## Gallus gallus SPECC1, Uncharacterized protein

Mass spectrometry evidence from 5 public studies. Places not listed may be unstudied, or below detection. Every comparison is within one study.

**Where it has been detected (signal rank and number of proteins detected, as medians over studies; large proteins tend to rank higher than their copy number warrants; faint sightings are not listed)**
- embryonic fibroblasts; rank 580 of 2300 (1 study)
- DT40 cells; rank 1300 of 6100 (1 study)
- bursa of Fabricius (Gallus gallus with Reticuloendotheliosis virus); rank 3300 of 5600 (1 study)
- brain; rank 3700 of 6300 (1 study)

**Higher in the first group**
- day 15 vs day 1 of chondrogenic culture [chondrogenic micromass cultures from chicken embryonic limb bud chondroprogenitor cells]: 3× (n=3)